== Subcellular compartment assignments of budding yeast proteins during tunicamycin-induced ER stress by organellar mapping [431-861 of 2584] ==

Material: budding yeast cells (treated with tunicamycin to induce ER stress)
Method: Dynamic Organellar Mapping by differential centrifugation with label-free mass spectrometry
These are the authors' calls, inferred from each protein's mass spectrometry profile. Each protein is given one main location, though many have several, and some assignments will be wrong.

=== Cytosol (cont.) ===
Histidine biosynthesis trifunctional protein (HIS4) [P00815]
Histidinol-phosphate aminotransferase (HIS5) [P07172]
1-(5-phosphoribosyl)-5-[(5-phosphoribosylamino)methylideneamino] imidazole-4-carboxamide isomerase (HIS6) [P40545]
Imidazole glycerol phosphate synthase hisHF (HIS7) [P33734]
Adenosine 5'-monophosphoramidase HNT1 (HNT1) [Q04344]
Mitogen-activated protein kinase HOG1 (HOG1) [P32485]
Aspartate-semialdehyde dehydrogenase (HOM2) [P13663]
Aspartokinase (HOM3) [P10869]
Homoserine dehydrogenase (HOM6) [P31116]
Histone deacetylase HOS3 (HOS3) [Q02959] — UniProt's location: nucleus
Hypoxanthine-guanine phosphoribosyltransferase (HPT1) [Q04178]
Protein HRI1 (HRI1) [Q05905]
Serine/threonine-protein kinase HRK1 (HRK1) [Q08732]
RING-box protein HRT1 (HRT1) [Q08273]
ATP-dependent molecular chaperone HSC82 (HSC82) [P15108]
Protein arginine N-methyltransferase HSL7 (HSL7) [P38274] — UniProt's location: bud neck
DNA mismatch repair protein HSM3 (HSM3) [P38348]
Heat shock protein 104 (HSP104) [P31539]
12 kDa heat shock protein (HSP12) [P22943]
Heat shock protein 26 (HSP26) [P15992]
Glutathione-independent glyoxalase HSP31 (HSP31) [Q04432]
Heat shock protein 42 (HSP42) [Q12329]
ATP-dependent molecular chaperone HSP82 (HSP82) [P02829]
Protein HUA2 (HUA2) [Q12134]
Hexokinase-1 (HXK1) [P04806]
Hexokinase-2 (HXK2) [P04807]
Protein HYM1 (HYM1) [P32464]
Eukaryotic translation initiation factor 5A-1 (HYP2) [P23301]
Isopentenyl-diphosphate delta-isomerase (IDI1) [P15496]
mRNA stability protein IGO1 (IGO1) [P53897]
mRNA stability protein IGO2 (IGO2) [Q9P305]
Elongator complex protein 5 (IKI1) [P38874]
Elongator complex protein 1 (IKI3) [Q06706]
Probable serine/threonine-protein kinase IKS1 (IKS1) [P47042]
Isoleucine--tRNA ligase, cytoplasmic (ILS1) [P09436]
Inosine-5'-monophosphate dehydrogenase 2 (IMD2) [P38697]
Inosine-5'-monophosphate dehydrogenase 3 (IMD3) [P50095]
Inosine-5'-monophosphate dehydrogenase 4 (IMD4) [P50094]
Golgin IMH1 (IMH1) [Q06704]
Inclusion body clearance protein IML2 (IML2) [P47031]
Inositol monophosphatase 1 (INM1) [P38710]
Inositol-3-phosphate synthase (INO1) [P11986]
Phosphatidylinositol 4,5-bisphosphate 5-phosphatase INP51 (INP51) [P40559]
Inorganic pyrophosphatase (IPP1) [P00817]
Inhibitory regulator protein IRA1 (IRA1) [P18963]
Increased recombination centers protein 21 (IRC21) [Q04772]
Benzil reductase ((S)-benzoin forming) IRC24 (IRC24) [P40580]
Uncharacterized protein JIP4 (JIP4) [Q03361]
Protein JLP2 (JLP2) [P40206]
Importin subunit beta-4 (KAP123) [P40069]
Kelch repeat-containing protein 3 (KEL3) [Q08979]
Serine/threonine protein kinase KIN1 (KIN1) [P13185]
Serine/threonine-protein kinase KIN2 (KIN2) [P13186]
Lysine--tRNA ligase, cytoplasmic (KRS1) [P15180]
Serine/threonine-protein kinase KSP1 (KSP1) [P38691] — UniProt's location: nucleus
Protein KTI12 (KTI12) [P34253]
Leucine aminopeptidase 2 (LAP2) [Q10740]
Protein LDB19 (LDB19) [Q12502]
PX domain-containing protein LEC1 (LEC1) [Q06839] — UniProt's location: endoplasmic reticulum and lipid droplet
3-isopropylmalate dehydratase (LEU1) [P07264]
Deoxyhypusine hydroxylase (LIA1) [P47120]
ELMO family protein LMO1 (LMO1) [Q07799]
LAS seventeen-binding protein 3 (LSB3) [P43603]
Large subunit GTPase 1 (LSG1) [P53145]
LSM1-LSM7 complex subunit LSM1 (LSM1) [P47017]
Protein LSM12 (LSM12) [P38828]
LSM complex subunit LSM2 (LSM2) [P38203]
LSM complex subunit LSM3 (LSM3) [P57743]
LSM complex subunit LSM4 (LSM4) [P40070]
LSM complex subunit LSM5 (LSM5) [P40089]
LSM complex subunit LSM6 (LSM6) [Q06406]
Protein LSO2 (LSO2) [Q3E772]
Low molecular weight phosphotyrosine protein phosphatase (LTP1) [P40347]
Saccharopine dehydrogenase [NAD(+), L-lysine-forming] (LYS1) [P38998] — UniProt's location: peroxisome
L-2-aminoadipate reductase (LYS2) [P07702]
Saccharopine dehydrogenase [NADP(+), L-glutamate-forming] (LYS9) [P38999]
E3 ubiquitin-protein ligase MAG2 (MAG2) [Q06436]
N-alpha-acetyltransferase 35, NatC auxiliary subunit (MAK10) [Q02197]
N-alpha-acetyltransferase 30 (MAK3) [Q03503]
Methionine aminopeptidase 1 (MAP1) [Q01662]
Methionine aminopeptidase 2 (MAP2) [P38174]
Metacaspase-1 (MCA1) [Q08601]
Protein kinase MCK1 (MCK1) [P21965]
Methylthioribulose-1-phosphate dehydratase (MDE1) [P47095]
Malate dehydrogenase, cytoplasmic (MDH2) [P22133]
N-terminal acetyltransferase B complex subunit MDM20 (MDM20) [Q12387]
GTPase-activating protein GYP2 (MDR1) [P53258]
Negative regulator of sporulation MDS3 (MDS3) [P53094]
Ubiquitin-like protein MDY2 (MDY2) [Q12285]
Methionine--tRNA ligase, cytoplasmic (MES1) [P00958]
Adenylyl-sulfate kinase (MET14) [Q02196]
Homocysteine/cysteine synthase (MET17) [P06106]
DNA repair/transcription protein MET18/MMS19 (MET18) [P40469] — UniProt's location: nucleus
3'(2'),5'-bisphosphate nucleotidase (MET22) [P32179]
Sulfite reductase [NADPH] subunit beta (MET5) [P47169]
5-methyltetrahydropteroyltriglutamate--homocysteine methyltransferase (MET6) [P05694]
Folylpolyglutamate synthase (MET7) [Q08645]
S-methyl-5'-thioadenosine phosphorylase (MEU1) [Q07938]
MAP-homologous protein 1 (MHP1) [P43638]
Post-transcriptional regulator MKT1 (MKT1) [P40850]
Ubiquitin-conjugating enzyme variant MMS2 (MMS2) [P53152]
General negative regulator of transcription subunit 4 (MOT2) [P34909]
Suppressor protein MPT5 (MPT5) [P39016]
Methylthioribose-1-phosphate isomerase (MRI1) [Q06489]
RNA-binding protein MRN1 (MRN1) [Q08925]
Uncharacterized protein MRP8 (MRP8) [P35719]
Morphogenesis-related protein MSB1 (MSB1) [P21339]
Methylenetetrahydrofolate dehydrogenase [NAD(+)] (MTD1) [Q02046]
mRNA transport regulator MTR10 (MTR10) [Q99189] — UniProt's location: nucleus
ATP-dependent RNA helicase DOB1 (MTR4) [P47047] — UniProt's location: nucleus
Protein MUK1 (MUK1) [Q02866]
Diphosphomevalonate decarboxylase (MVD1) [P32377]
Peptide methionine sulfoxide reductase (MXR1) [P40029]
Nuclear polyadenylated RNA-binding protein 3 (NAB3) [P38996] — UniProt's location: nucleus and nucleoplasm
ATP-dependent helicase NAM7 (NAM7) [P30771]
Nucleosome assembly protein (NAP1) [P25293]
Probable 26S proteasome regulatory subunit p27 (NAS2) [P40555]
Probable 26S proteasome regulatory subunit p28 (NAS6) [P50086]
N-terminal acetyltransferase A complex subunit NAT1 (NAT1) [P12945]
N-terminal acetyltransferase B complex catalytic subunit NAT3 (NAT3) [Q06504]
N-alpha-acetyltransferase NAT5 (NAT5) [Q08689]
Cytosolic Fe-S cluster assembly factor NBP35 (NBP35) [P52920]
Carbonic anhydrase (NCE103) [P53615]
[NU+] prion formation protein 1 (NEW1) [Q08972]
RNA exonuclease NGL2 (NGL2) [Q03264]
Eukaryotic translation initiation factor 3 subunit C (NIP1) [P32497]
Omega-amidase NIT3 (NIT3) [P49954]
Nicotinamide/nicotinic acid mononucleotide adenylyltransferase 1 (NMA1) [Q06178]
Nonsense-mediated mRNA decay protein 2 (NMD2) [P38798]
60S ribosomal export protein NMD3 (NMD3) [P38861]
Nonsense-mediated mRNA decay protein 5 (NMD5) [P46970]
Glycylpeptide N-tetradecanoyltransferase (NMT1) [P14743]
NAD(P)H-hydrate epimerase (NNR1) [P40165]
ATP-dependent (S)-NAD(P)H-hydrate dehydratase (NNR2) [P36059]
20S-pre-rRNA D-site endonuclease NOB1 (NOB1) [Q08444]
General negative regulator of transcription subunit 3 (NOT3) [P06102]
General negative regulator of transcription subunit 5 (NOT5) [Q12514]
GPN-loop GTPase 1 (NPA3) [P47122]
NAD-capped RNA hydrolase NPY1 (NPY1) [P53164] — UniProt's location: peroxisome
Nicotinamide riboside kinase (NRK1) [P53915]
Ribosome biogenesis protein NSA2 (NSA2) [P40078] — UniProt's location: nucleus and nucleolus
Stress response protein NST1 (NST1) [P53935]
Cytosolic neutral trehalase (NTH1) [P32356]
Obg-like ATPase 1 (OLA1) [P38219]
Pleckstrin homology domain protein OPY1 (OPY1) [P38271]
OTU domain-containing protein 2 (OTU2) [P38747]
5-oxoprolinase (OXP1) [P28273]
NADPH dehydrogenase 2 (OYE2) [Q03558]
Polyamine N-acetyltransferase 1 (PAA1) [Q12447]
Polyadenylate-binding protein, cytoplasmic and nuclear (PAB1) [P04147]
Prefoldin subunit 3 (PAC10) [P48363]
Phosphatidic acid phosphohydrolase 1 (PAH1) [P32567]
Protein PAM1 (PAM1) [P37304]
PAN2-PAN3 deadenylation complex catalytic subunit PAN2 (PAN2) [P53010]
PAN2-PAN3 deadenylation complex subunit PAN3 (PAN3) [P36102]
2-dehydropantoate 2-reductase (PAN5) [P38787]
Pantoate--beta-alanine ligase (PAN6) [P40459]
Protein PAR32 (PAR32) [Q12515]
Deadenylation-dependent mRNA-decapping factor PAT1 (PAT1) [P25644]
Proteasome chaperone 1 (PBA1) [Q05778]
Protease B inhibitor 2 (PBI2) [P0CT04]
PAB1-binding protein 1 (PBP1) [P53297]
PAB1-binding protein 2 (PBP2) [P38151] — UniProt's location: nucleus
Protein PBP4 (PBP4) [Q07362]
MAP kinase kinase PBS2 (PBS2) [P08018]
Probable tubulin--tyrosine ligase PBY1 (PBY1) [P38254]
Phosphoacetylglucosamine mutase (PCM1) [P38628]
Pyruvate decarboxylase isozyme 1 (PDC1) [P06169]
Phosphatidylinositol transfer protein PDR17 (PDR17) [P53844]
Peflin (PEF1) [P53238]
Glutamyl-tRNA(Gln) amidotransferase subunit B, mitochondrial (PET112) [P33893] — UniProt's location: mitochondrion
Peroxisomal membrane protein import receptor PEX19 (PEX19) [Q07418]
Prefoldin subunit 1 (PFD1) [P46988]
ATP-dependent 6-phosphofructokinase subunit alpha (PFK1) [P16861]
ATP-dependent 6-phosphofructokinase subunit beta (PFK2) [P16862]
6-phosphofructo-2-kinase 1 (PFK26) [P40433]
Profilin (PFY1) [P07274]
Glucose-6-phosphate isomerase (PGI1) [P12709]
Phosphoglycerate kinase (PGK1) [P00560]
Phosphoglucomutase 1 (PGM1) [P33401]
Phosphoglucomutase 2 (PGM2) [P37012]
Phosphate metabolism protein 7 (PHM7) [Q12252] — UniProt's location: cell membrane
4-nitrophenylphosphatase (PHO13) [P19881]
Constitutive acid phosphatase (PHO3) [P24031]
Protein interacting with Hsp90 1 (PIH1) [P38768]
Phosphatidylinositol 4-kinase PIK1 (PIK1) [P39104] — UniProt's location: nucleus and Golgi
Protein kinase C-like 1 (PKC1) [P24583]
Phosducin-like protein 2 (PLP2) [Q12017]
Mannose-6-phosphate isomerase (PMI40) [P29952]
Probable phosphoglycerate mutase PMU1 (PMU1) [P36069]
Purine nucleoside phosphorylase (PNP1) [Q05788]
Ribonucleases P/MRP protein subunit POP1 (POP1) [P41812]
Poly(A) ribonuclease POP2 (POP2) [P39008]
Serine/threonine-protein phosphatase PP2A-2 catalytic subunit (PPH22) [P23595]
Serine/threonine-protein phosphatase T (PPT1) [P53043] — UniProt's location: nucleus
Polyphosphatase (PPX1) [P38698]
Saccharolysin (PRD1) [P25375]
Phosphoribomutase (PRM15) [Q03262]
Glutamate 5-kinase (PRO1) [P32264]
Gamma-glutamyl phosphate reductase (PRO2) [P54885]
Pyrroline-5-carboxylate reductase (PRO3) [P32263]
Serine/threonine-protein kinase PRR1 (PRR1) [P28708]
Ribose-phosphate pyrophosphokinase 1 (PRS1) [P32895]
Ribose-phosphate pyrophosphokinase 2 (PRS2) [P38620]
Ribose-phosphate pyrophosphokinase 3 (PRS3) [P38689]
Ribose-phosphate pyrophosphokinase 4 (PRS4) [P38063]
Ribose-phosphate pyrophosphokinase 5 (PRS5) [Q12265]
Eukaryotic translation initiation factor 3 subunit B (PRT1) [P06103]
Mannose-1-phosphate guanyltransferase (PSA1) [P41940]
Importin subunit beta-3 (PSE1) [P32337]
Serine/threonine-protein kinase PSK1 (PSK1) [P31374]
Serine/threonine-protein kinase PSK2 (PSK2) [Q08217]
Protein PSP1 (PSP1) [P50896]
Protein PSP2 (PSP2) [P50109]
Protein phosphatase 2C homolog 2 (PTC2) [P39966]
Protein phosphatase 2C homolog 3 (PTC3) [P34221]
Protein phosphatase 2C homolog 4 (PTC4) [P38089]
Serine/threonine-protein kinase PTK2/STK2 (PTK2) [P47116]
Tyrosine-protein phosphatase 1 (PTP1) [P25044]
Nuclear and cytoplasmic polyadenylated RNA-binding protein PUB1 (PUB1) [P32588]
mRNA-binding protein PUF2 (PUF2) [Q12221]
Pumilio homology domain family member 4 (PUF4) [P25339]
tRNA pseudouridine synthase 4 (PUS4) [P48567] — UniProt's location: nucleus and mitochondrion
2-hydroxyacyl-CoA lyase (PXP1) [P39994]
Pyruvate carboxylase 1 (PYC1) [P11154]
Pyruvate carboxylase 2 (PYC2) [P32327]
Pyruvate kinase 2 (PYK2) [P52489]
Polyol phosphate phosphatase PYP1 (PYP1) [P53981]
Glutamine-dependent NAD(+) synthetase (QNS1) [P38795]
UDP-N-acetylglucosamine pyrophosphorylase (QRI1) [P43123]
Protein farnesyltransferase/geranylgeranyltransferase type-1 subunit alpha (RAM2) [P29703]
RNA polymerase II-associated protein RBA50 (RBA50) [Q04418]
Ribosome-interacting GTPase 1 (RBG1) [P39729]
Ribosome-interacting GTPase 2 (RBG2) [P53295]
Ribokinase (RBK1) [P25332]
Tubulin-specific chaperone A (RBL2) [P48606]
RNA-binding suppressor of PAS kinase protein 1 (RBS1) [Q05672]
Serine/threonine-protein kinase RCK2 (RCK2) [P38623]
Regulator of calcineurin 2 (RCN2) [Q12044]
Rho GDP-dissociation inhibitor (RDI1) [Q12434]
Regulation of enolase protein 1 (REE1) [P40893]
Resistance to glucose repression protein 1 (REG1) [Q00816] — UniProt's location: nucleus
Cytoplasmic 60S subunit biogenesis factor REH1 (REH1) [Q06709]
Cytoplasmic 60S subunit biogenesis factor REI1 (REI1) [P38344]
Rho-type GTPase-activating protein 2 (RGA2) [Q06407]
Regulator of the glycerol channel 1 (RGC1) [Q06108]
Rho-GTPase-activating protein RGD3 (RGD3) [P38870]
Ribosome assembly protein 1 (RIA1) [P53893]
GTP cyclohydrolase-2 (RIB1) [P38066]
3,4-dihydroxy-2-butanone 4-phosphate synthase (RIB3) [Q99258]
6,7-dimethyl-8-ribityllumazine synthase (RIB4) [P50861] — UniProt's location: mitochondrion
Riboflavin synthase (RIB5) [P38145]
pH-response regulator protein palA/RIM20 (RIM20) [Q12033]
Serine/threonine-protein kinase RIO2 (RIO2) [P40160]
Ribose-5-phosphate isomerase (RKI1) [Q12189]
E3 ubiquitin-protein ligase listerin (RKR1) [Q04781]
Translation initiation factor RLI1 (RLI1) [Q03195]
Ran GTPase-activating protein 1 (RNA1) [P11745]
Ribonuclease H (RNH1) [Q04740]
[PIN+] prion protein RNQ1 (RNQ1) [P25367]
Ribonucleoside-diphosphate reductase small chain 1 (RNR2) [P09938] — UniProt's location: nucleus
Protein ROD1 (ROD1) [Q02805] — UniProt's location: membrane
RHO1 GDP-GTP exchange protein 2 (ROM2) [P51862]
Non-SCF-type F-box protein ROY1 (ROY1) [Q04847]
Ribulose-phosphate 3-epimerase (RPE1) [P46969]
Eukaryotic translation initiation factor 3 subunit A (RPG1) [P38249]
Ribosome quality control complex subunit 1 (RQC1) [Q05468]
Ribosome quality control complex subunit 2 (RQC2) [Q12532]
RQC trigger complex subunit RQT4 (RQT4) [P36119]
E3 ubiquitin-protein ligase RSP5 (RSP5) [P39940]
Restriction of telomere capping protein 3 (RTC3) [P38804]
Retrograde regulation protein 1 (RTG1) [P32607] — UniProt's location: nucleus
Retrograde regulation protein 2 (RTG2) [P32608]
Serine/threonine-protein phosphatase 2A 56 kDa regulatory subunit delta isoform (RTS1) [P38903]
tRNA (34-2'-O)-methyltransferase regulator RTT10 (RTT10) [Q08924]
Cullin-8 (RTT101) [P47050]
UBA domain-containing protein RUP1 (RUP1) [Q12242]
GTPase-activating protein SAC7 (SAC7) [P17121]
Adenosylhomocysteinase (SAH1) [P39954]
S-adenosylmethionine synthase 1 (SAM1) [P10659]
S-adenosylmethionine synthase 2 (SAM2) [P19358]
Homocysteine S-methyltransferase 2 (SAM4) [Q08985]
Co-chaperone protein SBA1 (SBA1) [P28707]
Single-stranded nucleic acid-binding protein (SBP1) [P10080]
Protein SCD6 (SCD6) [P45978]
Serine/threonine-protein kinase SCH9 (SCH9) [P11792]
Ribosome maturation protein SDO1 (SDO1) [Q07953]
Protein phosphatase 1 regulatory subunit SDS22 (SDS22) [P36047] — UniProt's location: nucleus
Protein SDS23 (SDS23) [P53172]
Protein SDS24 (SDS24) [P38314]
Protein transport protein SEC1 (SEC1) [P30619]
SEC14 cytosolic factor (SEC14) [P24280]
Phosphoserine aminotransferase (SER1) [P33330]
Phosphoserine phosphatase (SER2) [P42941]
D-3-phosphoglycerate dehydrogenase 1 (SER3) [P40054]
D-3-phosphoglycerate dehydrogenase 2 (SER33) [P40510]
Serine--tRNA ligase, cytoplasmic (SES1) [P07284]
Histone-lysine N-methyltransferase SET5 (SET5) [P38890]
S-(hydroxymethyl)glutathione dehydrogenase (SFA1) [P32771]
Phosphatidylinositol transfer protein SFH5 (SFH5) [P47008]
RNA-binding protein SGN1 (SGN1) [P40561]
Protein SGT1 (SGT1) [Q08446]
Small glutamine-rich tetratricopeptide repeat-containing protein 2 (SGT2) [Q12118]
Sedoheptulose 1,7-bisphosphatase (SHB17) [P36136]
SWI5-dependent HO expression protein 2 (SHE2) [P36068]
SWI5-dependent HO expression protein 4 (SHE4) [P51534]
Serine hydroxymethyltransferase, cytosolic (SHM2) [P37291]
Protein SIP5 (SIP5) [P40210]
Serine/threonine-protein phosphatase PP1-1 (SIT4) [P20604]
Antiviral helicase SKI2 (SKI2) [P35207]
Superkiller protein 3 (SKI3) [P17883]
Superkiller protein 7 (SKI7) [Q08491]
Antiviral protein SKI8 (SKI8) [Q02793]
Serine/threonine-protein kinase SKM1 (SKM1) [Q12469]
Suppressor of kinetochore protein 1 (SKP1) [P52286]
Protein SLF1 (SLF1) [Q12034]
RQC trigger complex helicase SLH1 (SLH1) [P53327]
Ubiquitin-like protein SMT3 (SMT3) [Q12306]
Protein SMY2 (SMY2) [P32909]
5'-AMP-activated protein kinase subunit gamma (SNF4) [P12904]
Superoxide dismutase [Cu-Zn] (SOD1) [P00445]
6-phosphogluconolactonase-like protein 1 (SOL1) [P50278]
6-phosphogluconolactonase-like protein 2 (SOL2) [P37262]
6-phosphogluconolactonase 3 (SOL3) [P38858]
S-adenosylmethionine decarboxylase proenzyme (SPE2) [P21182]
Spermidine synthase SPE3 (SPE3) [Q12074]
Mediator of RNA polymerase II transcription subunit 20 (SRB2) [P34162] — UniProt's location: nucleus
RNA-binding protein SRO9 (SRO9) [P25567]
Heat shock protein SSA2 (SSA2) [P10592]
Heat shock protein SSA4 (SSA4) [P22202]
Ribosome-associated molecular chaperone SSB1 (SSB1) [P11484]
Ribosome-associated molecular chaperone SSB2 (SSB2) [P40150]
Protein SSD1 (SSD1) [P24276]
Heat shock protein homolog SSE1 (SSE1) [P32589]
Heat shock protein homolog SSE2 (SSE2) [P32590]
Protein SST2 (SST2) [P11972]
Ribosome-associated complex subunit SSZ1 (SSZ1) [P38788]
Serine/threonine-protein kinase STE11 (STE11) [P23561]
Serine/threonine-protein kinase STE20 (STE20) [Q03497]
Guanine nucleotide-binding protein subunit beta (STE4) [P18851]
Protein STE50 (STE50) [P25344]
ATPase-stabilizing factor 15 kDa protein (STF2) [P16965]
Heat shock protein STI1 (STI1) [P15705]
Suppressor protein STM1 (STM1) [P39015]
Eukaryotic translation initiation factor eIF-1 (SUI1) [P32911]
Eukaryotic translation initiation factor 2 subunit alpha (SUI2) [P20459]
Eukaryotic translation initiation factor 2 subunit beta (SUI3) [P09064]
Eukaryotic peptide chain release factor GTP-binding subunit (SUP35) [P05453]
Eukaryotic peptide chain release factor subunit 1 (SUP45) [P12385]
SMY2 homolog 2 (SYH1) [Q02875]
Alpha N-terminal protein methyltransferase 1 (TAE1) [P38340]
Transaldolase (TAL1) [P15019]
Cell morphogenesis protein PAG1 (TAO3) [P40468]
Type 2A phosphatase-associated protein 42 (TAP42) [Q04372]
T-complex protein 1 subunit alpha (TCP1) [P12612]
Serine/threonine-protein kinase TDA1 (TDA1) [Q03533]
Putative oxidoreductase TDA3 (TDA3) [P38758]
Glyceraldehyde-3-phosphate dehydrogenase 1 (TDH1) [P00360]
Glyceraldehyde-3-phosphate dehydrogenase 2 (TDH2) [P00358]
Glyceraldehyde-3-phosphate dehydrogenase 3 (TDH3) [P00359]
Elongation factor 1-alpha (TEF1) [P02994]
Elongation factor 1-gamma 2 (TEF4) [P36008]
General transcription and DNA repair factor IIH subunit TFB6 (TFB6) [Q08816]
Carboxypeptidase Y inhibitor (TFS1) [P14306]
tRNA(His) guanylyltransferase (THG1) [P53215]
Hydroxymethylpyrimidine/phosphomethylpyrimidine kinase THI20 (THI20) [Q08224]
Thiamine pyrophosphokinase (THI80) [P35202]
Homoserine kinase (THR1) [P17423]
Threonine synthase (THR4) [P16120]
Threonine--tRNA ligase, cytoplasmic (THS1) [P04801]
ATP-dependent RNA helicase eIF4A (TIF1) [P10081]
Eukaryotic translation initiation factor 1A (TIF11) [P38912]
Eukaryotic translation initiation factor 4B (TIF3) [P34167]
Eukaryotic translation initiation factor 3 subunit I (TIF34) [P40217]
Eukaryotic translation initiation factor 3 subunit G (TIF35) [Q04067]
Eukaryotic initiation factor 4F subunit p150 (TIF4631) [P39935]
Eukaryotic initiation factor 4F subunit p130 (TIF4632) [P39936]
Eukaryotic translation initiation factor 5 (TIF5) [P38431]
Type 2A phosphatase activator TIP41 (TIP41) [Q12199]
Transketolase 1 (TKL1) [P23254]
Translation machinery-associated protein 10 (TMA10) [Q06177]
Protein TMA108 (TMA108) [P40462]
Translation machinery-associated protein 17 (TMA17) [Q12513]
Translationally-controlled tumor protein homolog (TMA19) [P35691]
Translation machinery-associated protein 20 (TMA20) [P89886]
Translation machinery-associated protein 22 (TMA22) [P47089]
Translation machinery-associated protein 46 (TMA46) [Q12000]
Translation machinery-associated protein 64 (TMA64) [Q04600]
Translation machinery-associated protein 7 (TMA7) [Q3E764]
Triosephosphate isomerase (TPI1) [P00942]
Tropomyosin-2 (TPM2) [P40414]
Alpha,alpha-trehalose-phosphate synthase [UDP-forming] 56 kDa subunit (TPS1) [Q00764]
Trehalose-phosphatase (TPS2) [P31688]
Trehalose synthase complex regulatory subunit TPS3 (TPS3) [P38426]
tRNA 2'-phosphotransferase (TPT1) [Q12272]
tRNA ligase (TRL1) [P09880]
Multifunctional methyltransferase subunit TRM112 (TRM112) [P53738]
tRNA (guanosine(18)-2'-O)-methyltransferase (TRM3) [Q07527]
tRNA (uracil-O(2)-)-methyltransferase (TRM44) [Q02648]
tRNA (32-2'-O)-methyltransferase regulator TRM732 (TRM732) [Q03496]
Anthranilate synthase component 1 (TRP2) [P00899]
Multifunctional tryptophan biosynthesis protein (TRP3) [P00937]
Anthranilate phosphoribosyltransferase (TRP4) [P07285]
Tryptophan synthase (TRP5) [P00931]
Thioredoxin reductase 1 (TRR1) [P29509]
Thioredoxin-1 (TRX1) [P22217]
Thioredoxin-2 (TRX2) [P22803]
Peroxiredoxin TSA1 (TSA1) [P34760]
Trehalose synthase complex regulatory subunit TSL1 (TSL1) [P38427]
Ribosome biogenesis protein TSR1 (TSR1) [Q07381]
20S rRNA accumulation protein 4 (TSR4) [P25040]
Tubulin alpha-1 chain (TUB1) [P09733]
Tubulin beta chain (TUB2) [P02557]
Tubulin alpha-3 chain (TUB3) [P09734]
Prephenate dehydrogenase [NADP(+)] (TYR1) [P20049]
Tyrosine--tRNA ligase, cytoplasmic (TYS1) [P36421]
Adenylyltransferase and sulfurtransferase UBA4 (UBA4) [P38820]
Ubiquitin-conjugating enzyme E2-24 kDa (UBC8) [P28263]
Ubiquitin carboxyl-terminal hydrolase 2 (UBP2) [Q01476]
Ubiquitin carboxyl-terminal hydrolase 3 (UBP3) [Q01477]
Ubiquitin carboxyl-terminal hydrolase 7 (UBP7) [P40453]
UBX domain-containing protein 4 (UBX4) [P54730]
UBX domain-containing protein 5 (UBX5) [Q06682]
E4 ubiquitin-protein ligase UFD2 (UFD2) [P54860]
Ubiquitin fusion degradation protein 4 (UFD4) [P33202]
Ubiquitin ligase complex F-box protein UFO1 (UFO1) [Q04511]
4-aminobutyrate aminotransferase (UGA1) [P17649]
UTP--glucose-1-phosphate uridylyltransferase (UGP1) [P32861]
Nonsense-mediated mRNA decay protein 3 (UPF3) [P48412] — UniProt's location: nucleus
Dihydroorotate dehydrogenase (fumarate) (URA1) [P28272]
Multifunctional protein URA2 (URA2) [P07259]